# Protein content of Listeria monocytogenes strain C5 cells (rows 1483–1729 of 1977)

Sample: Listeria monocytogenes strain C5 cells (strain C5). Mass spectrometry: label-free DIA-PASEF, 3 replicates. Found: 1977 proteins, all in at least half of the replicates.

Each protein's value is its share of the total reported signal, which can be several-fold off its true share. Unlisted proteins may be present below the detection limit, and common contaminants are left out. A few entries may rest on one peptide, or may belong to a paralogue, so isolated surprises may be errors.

lmo1374 (Dihydrolipoamide acetyltransferase component of pyruvate dehydrogenase complex): 54 ppm; lmo0695 (Lmo0695 protein): 54 ppm; leuD (3-isopropylmalate dehydratase small subunit): 54 ppm; lmo0492 (Lmo0492 protein): 54 ppm; inlH (Internalin H): 54 ppm; lmo2221 (Lmo2221 protein): 54 ppm; lmo0714 (Flagellar motor switch protein FliG): 54 ppm; lmo1057 (Lmo1057 protein): 53 ppm; lmo0291 (Lmo0291 protein): 53 ppm; lmo2106 (Lmo2106 protein): 53 ppm; lmo1727 (Lmo1727 protein): 53 ppm; lmo2437 (Lmo2437 protein): 53 ppm; lmo0125 (Lmo0125 protein): 53 ppm; lmo2303 (Protein gp66): 53 ppm; lmo0755 (Lmo0755 protein): 53 ppm; lmo2729 (Lmo2729 protein): 53 ppm.
lmo0256 (Lmo0256 protein): 53 ppm; lmo0800 (Lmo0800 protein): 53 ppm; lmo0574 (Lmo0574 protein): 53 ppm; lmo2141 (Lmo2141 protein): 53 ppm; lmo1869 (Lmo1869 protein): 53 ppm; lmo0989 (Lmo0989 protein): 53 ppm; recF (DNA replication and repair protein RecF): 52 ppm; lmo2294 (Protein gp9): 52 ppm; lmo0763 (Lmo0763 protein): 52 ppm; lmo0479 (Putative secreted protein): 52 ppm; lmo2839 (Lmo2839 protein): 52 ppm; lmo0178 (Lmo0178 protein): 52 ppm; lmo0870 (Lmo0870 protein): 52 ppm; lmo2334 (Lmo2334 protein): 52 ppm; lmo0904 (Lmo0904 protein): 52 ppm; lmo1270 (Signal peptidase I): 51 ppm.
lmo2258 (Lmo2258 protein): 51 ppm; lmo0485 (Lmo0485 protein): 51 ppm; lmo1026 (Lmo1026 protein): 51 ppm; lmo2750 (Lmo2750 protein): 51 ppm; lmo0455 (Lmo0455 protein): 51 ppm; lmo2652 (Lmo2652 protein): 51 ppm; lmo2115 (Lmo2115 protein): 51 ppm; lmo2128 (Lmo2128 protein): 51 ppm; lmo0869 (Lmo0869 protein): 50 ppm; lmo0649 (Lmo0649 protein): 50 ppm; lmo0591 (Lmo0591 protein): 50 ppm; lmo1336 (5-formyltetrahydrofolate cyclo-ligase): 50 ppm; lmo2831 (Beta-phosphoglucomutase): 50 ppm; lmo1998 (Fructosamine deglycase): 50 ppm; lmo0183 (Lmo0183 protein): 50 ppm; lmo1508 (histidine kinase): 50 ppm.
lmo1477 (Lmo1477 protein): 50 ppm; pyrK (Dihydroorotate dehydrogenase B (NAD(+)), electron transfer subunit): 50 ppm; lmo1970 (Lmo1970 protein): 50 ppm; lmo0103 (Lmo0103 protein): 50 ppm; lmo1456 (UPF0178 protein Lmo1456): 50 ppm; lmo1913 (Lmo1913 protein): 50 ppm; lmo1613 (Lmo1613 protein): 49 ppm; lmo0944 (Lmo0944 protein): 49 ppm; nusB (Transcription antitermination protein NusB): 49 ppm; lmo2604 (Lmo2604 protein): 49 ppm; lmo2289 (Protein gp14): 49 ppm; plcB (Phospholipase C): 49 ppm; lmo2234 (Lmo2234 protein): 49 ppm; ispG (4-hydroxy-3-methylbut-2-en-1-yl diphosphate synthase (flavodoxin)): 49 ppm; lmo1090 (Lmo1090 protein): 49 ppm; lmo2080 (Lmo2080 protein): 49 ppm.
lmo2555 (Lmo2555 protein): 48 ppm; lmo2331 (Lmo2331 protein): 48 ppm; lmo0636 (Lmo0636 protein): 48 ppm; lmo0595 (O-succinylhomoserine sulfhydrylase): 48 ppm; lmo2775 (Lmo2775 protein): 48 ppm; lmo0798 (Lmo0798 protein): 48 ppm; lmo0517 (Lmo0517 protein): 48 ppm; lmo0323 (Lmo0323 protein): 48 ppm; eutA (EutA protein): 48 ppm; lmo0529 (Lmo0529 protein): 48 ppm; lmo0760 (Lmo0760 protein): 48 ppm; lmo0525 (Lmo0525 protein): 48 ppm; scpB (Segregation and condensation protein B): 48 ppm; lmo0883 (Lmo0883 protein): 48 ppm; folE (GTP cyclohydrolase 1): 47 ppm; lmo0629 (Lmo0629 protein): 47 ppm.
lmo0635 (Lmo0635 protein): 47 ppm; thiE (Thiamine-phosphate synthase): 47 ppm; lmo1981 (Lmo1981 protein): 47 ppm; lmo0599 (Lmo0599 protein): 47 ppm; lmo0122 (Lmo0122 protein): 47 ppm; ispD (2-C-methyl-D-erythritol 4-phosphate cytidylyltransferase): 47 ppm; lmo1516 (Ammonium transporter): 46 ppm; nnrD (ADP-dependent (S)-NAD(P)H-hydrate dehydratase): 46 ppm; lmo0110 (Lmo0110 protein): 46 ppm; lmo2130 (Lmo2130 protein): 46 ppm; lmo0776 (Lmo0776 protein): 46 ppm; lmo2820 (Amino-terminal domain similar to transcription regulators): 46 ppm; lmo0476 (Lmo0476 protein): 46 ppm; lmo2773 (Lmo2773 protein): 46 ppm; lmo1705 (Lmo1705 protein): 46 ppm; lmo0979 (Lmo0979 protein): 46 ppm.
lmo1686 (Lmo1686 protein): 46 ppm; lmo2464 (Lmo2464 protein): 46 ppm; lmo2163 (Lmo2163 protein): 46 ppm; lmo2133 (Lmo2133 protein): 46 ppm; lmo2784 (Lmo2784 protein): 45 ppm; lmo2768 (Lmo2768 protein): 45 ppm; lmo0294 (Lmo0294 protein): 45 ppm; lmo0452 (Lmo0452 protein): 45 ppm; lmo2712 (Lmo2712 protein): 45 ppm; lmo0648 (Lmo0648 protein): 45 ppm; lmo0541 (Lmo0541 protein): 45 ppm; lmo0606 (Lmo0606 protein): 45 ppm; pyrB (Aspartate carbamoyltransferase catalytic subunit): 45 ppm; lmo0810 (Lmo0810 protein): 45 ppm; lmo1082 (dTDP-4-dehydrorhamnose 3,5-epimerase): 45 ppm; lmo0753 (Lmo0753 protein): 45 ppm.
lmo1172 (Lmo1172 protein): 44 ppm; lmo1788 (Lmo1788 protein): 44 ppm; lmo0779 (UPF0266 membrane protein lmo0779): 44 ppm; lmo2447 (Lmo2447 protein): 44 ppm; lmo0858 (Lmo0858 protein): 44 ppm; menC (o-succinylbenzoate synthase): 44 ppm; lmo0451 (Lmo0451 protein): 44 ppm; lmo2028 (Lmo2028 protein): 44 ppm; lmo0487 (Lmo0487 protein): 44 ppm; prmC (Release factor glutamine methyltransferase): 44 ppm; lmo2074 (Lmo2074 protein): 44 ppm; carA (Carbamoyl phosphate synthase small chain): 44 ppm; lmo2589 (Lmo2589 protein): 43 ppm; ribC (FAD synthetase): 43 ppm; lmo2516 (Lmo2516 protein): 43 ppm; hemA (Glutamyl-tRNA reductase): 43 ppm.
lmo1000 (Lmo1000 protein): 43 ppm; ybeY (Endoribonuclease YbeY): 43 ppm; lmo2429 (Lmo2429 protein): 43 ppm; lmo2299 (Putative portal protein): 43 ppm; lmo1719 (Lmo1719 protein): 43 ppm; lmo1510 (Lmo1510 protein): 43 ppm; cbiF (CbiF protein): 43 ppm; lmo2635 (Lmo2635 protein): 42 ppm; lmo2642 (Lmo2642 protein): 42 ppm; lmo0637 (Lmo0637 protein): 42 ppm; lmo2540 (Lmo2540 protein): 42 ppm; lmo2173 (Lmo2173 protein): 42 ppm; lmo2142 (Lmo2142 protein): 42 ppm; rsbS (RsbS protein): 42 ppm; lmo0280 (Anaerobic ribonucleoside-triphosphate reductase-activating protein): 42 ppm; lmo0169 (Putative sugar uptake protein lmo0169): 42 ppm.
zurA (Zinc uptake system ATP-binding protein ZurA): 42 ppm; lmo0772 (Lmo0772 protein): 42 ppm; lmo0824 (Lmo0824 protein): 42 ppm; lmo2352 (Lmo2352 protein): 42 ppm; hisZ (ATP phosphoribosyltransferase regulatory subunit): 42 ppm; lmo1852 (Copper chaperone CopZ): 41 ppm; lmo2737 (Lmo2737 protein): 41 ppm; lmo1678 (Lmo1678 protein): 41 ppm; lmo1795 (Lmo1795 protein): 41 ppm; hisE (Phosphoribosyl-ATP pyrophosphatase): 41 ppm; lmo0051 (Lmo0051 protein): 41 ppm; lmo1893 (Lmo1893 protein): 41 ppm; lmo0449 (Lmo0449 protein): 41 ppm; lmo2440 (Lmo2440 protein): 41 ppm; lmo1867 (Pyruvate, phosphate dikinase): 41 ppm; lmo1044 (Lmo1044 protein): 41 ppm.
lmo0914 (Lmo0914 protein): 41 ppm; trpC (Indole-3-glycerol phosphate synthase): 40 ppm; sigH (RNA polymerase sigma-30 factor (Sigma-H)): 40 ppm; phoR (histidine kinase): 40 ppm; lmo2815 (Lmo2815 protein): 40 ppm; lmo1639 (Lmo1639 protein): 40 ppm; lmo0182 (Lmo0182 protein): 40 ppm; lmo0708 (Lmo0708 protein): 40 ppm; lmo0919 (Lmo0919 protein): 40 ppm; lmo1464 (Lmo1464 protein): 40 ppm; lmo2738 (Lmo2738 protein): 40 ppm; potA (Spermidine/putrescine import ATP-binding protein PotA): 40 ppm; lmo2671 (Lmo2671 protein): 40 ppm; lmo1150 (Regulatory protein similar to Salmonella typhimurium PocR protein): 40 ppm; hemN (Heme chaperone HemW): 40 ppm; lmo1618 (Lmo1618 protein): 40 ppm.
lmo1033 (Lmo1033 protein): 40 ppm; lmo0716 (Lmo0716 protein): 40 ppm; lmo1959 (Lmo1959 protein): 39 ppm; hisA (1-(5-phosphoribosyl)-5-[(5-phosphoribosylamino)methylideneamino] imidazole-4-carboxamide isomerase): 39 ppm; lmo0360 (Lmo0360 protein): 39 ppm; lmo1669 (Lmo1669 protein): 39 ppm; lmo1517 (Lmo1517 protein): 39 ppm; lmo1680 (Lmo1680 protein): 39 ppm; lmo0350 (Lmo0350 protein): 39 ppm; nadC (Probable nicotinate-nucleotide pyrophosphorylase [carboxylating]): 38 ppm; lmo2578 (Lmo2578 protein): 38 ppm; phoP (Two-component response phosphate regulator): 38 ppm; lmo0897 (Lmo0897 protein): 38 ppm; lmo1056 (Lmo1056 protein): 38 ppm; lmo0840 (Lmo0840 protein): 38 ppm; lmo0124 (Lmo0124 protein): 38 ppm.
lmo2740 (Lmo2740 protein): 38 ppm; lmo0981 (Lmo0981 protein): 38 ppm; lmo2353 (Lmo2353 protein): 38 ppm; lmo1609 (Lmo1609 protein): 38 ppm; lmo1690 (Lmo1690 protein): 38 ppm; lmo1155 (Lmo1155 protein): 38 ppm; lmo2639 (Lmo2639 protein): 38 ppm; lmo0274 (Lmo0274 protein): 38 ppm; lmo2670 (Lmo2670 protein): 38 ppm; lmo1252 (Lmo1252 protein): 38 ppm; lmo0481 (Lmo0481 protein): 38 ppm; trpE (Anthranilate synthase component 1): 37 ppm; lmo2800 (Lmo2800 protein): 37 ppm; trpF (N-(5'-phosphoribosyl)anthranilate isomerase): 37 ppm; lmo0165 (Lmo0165 protein): 37 ppm; lmo2160 (Lmo2160 protein): 37 ppm.
isdG (Heme-degrading monooxygenase): 37 ppm; lmo2388 (Lmo2388 protein): 37 ppm; hisG (ATP phosphoribosyltransferase): 37 ppm; lmo1689 (Adenine DNA glycosylase): 37 ppm; lmo2105 (Ferrous iron transport protein B): 37 ppm; lmo1215 (Lmo1215 protein): 37 ppm; ilvN (Acetolactate synthase small subunit): 37 ppm; lmo0532 (Lmo0532 protein): 37 ppm; lmo1213 (Lmo1213 protein): 37 ppm; lmo0806 (Lmo0806 protein): 36 ppm; lmo0700 (Lmo0700 protein): 36 ppm; lmo1144 (Lmo1144 protein): 36 ppm; lmo0777 (Lmo0777 protein): 36 ppm; lmo2349 (Lmo2349 protein): 36 ppm; lmo2235 (Lmo2235 protein): 36 ppm; lmo0166 (UPF0213 protein lmo0166): 36 ppm.
lmo0946 (Lmo0946 protein): 36 ppm; lmo1652 (Lmo1652 protein): 36 ppm; lmo1340 (Lmo1340 protein): 36 ppm; lmo2772 (Lmo2772 protein): 36 ppm; lmo2339 (Lmo2339 protein): 36 ppm; mecA (Adapter protein MecA): 36 ppm; ctaB (Protoheme IX farnesyltransferase): 36 ppm; lmo0658 (Lmo0658 protein): 35 ppm; cobQ (Cobyric acid synthase): 35 ppm; lmo2798 (Lmo2798 protein): 35 ppm; lmo2324 (Lmo2324 protein): 35 ppm; lmo1224 (Lmo1224 protein): 35 ppm; lmo0412 (Lmo0412 protein): 35 ppm; lmo2399 (Lmo2399 protein): 35 ppm; lmo0811 (carbonic anhydrase): 35 ppm; yabA (Replication initiation control protein YabA): 35 ppm.
lmo2436 (Lmo2436 protein): 35 ppm; lmo1418 (Lmo1418 protein): 35 ppm; proB (Glutamate 5-kinase): 35 ppm; lmo0899 (Protein SprT-like): 35 ppm; lmo1790 (Lmo1790 protein): 35 ppm; lmo2359 (Lmo2359 protein): 35 ppm; rnpA (Ribonuclease P protein component): 35 ppm.